T-complex protein 1 subunit theta (PF3D7_0214000) in Plasmodium falciparum

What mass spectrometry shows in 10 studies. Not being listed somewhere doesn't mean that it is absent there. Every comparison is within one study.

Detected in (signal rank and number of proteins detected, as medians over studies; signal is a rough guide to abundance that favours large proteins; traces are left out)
- stage V gametocytes; #150 of 2300 (1 study)
- asexual blood stage (Plasmodium falciparum with Homo sapiens); #260 of 5900 (1 study)
- cultured cells; #220 of 3500 (3 studies, 150 to 280)
- gametocytes; #680 of 4300 (1 study)
- cultured cells (Plasmodium falciparum with Homo sapiens); #660 of 2500 (1 study)

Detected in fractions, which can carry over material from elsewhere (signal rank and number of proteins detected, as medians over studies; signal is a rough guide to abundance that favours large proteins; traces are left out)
- gametocytes, 45-60% sucrose fraction; #270 of 1700 (1 study)
- gametocytes, 35-45% sucrose fraction; #280 of 1700 (1 study)
- gametocytes, 25-35% sucrose fraction; #310 of 1600 (1 study)

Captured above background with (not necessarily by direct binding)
- PhIL1-BirA-GFP with biotin vs wild-type 3D7 with biotin — streptavidin pull-downs from Plasmodium falciparum PfPhIL1-BirA-GFP blood-stage parasites, biotinylated peptide eluate vs streptavidin pull-downs from Plasmodium falciparum 3D7 blood-stage parasites, biotinylated peptide eluate — 2.1× (n=2)
- probe 1590 pull-down vs DMSO control — probe pull-downs from saponin-freed Plasmodium falciparum 3D7 blood-stage parasites — quantified only in probe 1590 (n=3)
- probe 1591 pull-down vs DMSO control — probe pull-downs from saponin-freed Plasmodium falciparum 3D7 blood-stage parasites — quantified only in probe 1591 (n=3)
- Md1-TurboID with biotin vs untagged wild type — streptavidin pull-downs from Plasmodium falciparum NF54 gametocytes — quantified only in Md1-TurboID +biotin (n=3)